## Oryza sativa TIM13 – Mitochondrial import inner membrane translocase subunit Tim13

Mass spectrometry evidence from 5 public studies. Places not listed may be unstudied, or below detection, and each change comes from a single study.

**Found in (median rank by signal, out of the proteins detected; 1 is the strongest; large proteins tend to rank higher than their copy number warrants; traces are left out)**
seed  no. 1500 of 6000 (1 study)
seedling  no. 1800 of 4200 (1 study)
leaf  no. 2200 of 4500 (2 studies, 290 to 4100)
shoot (Oryza sativa with Rhizoctonia solani)  no. 2200 of 4300 (1 study)
shoot  no. 2600 of 4300 (1 study)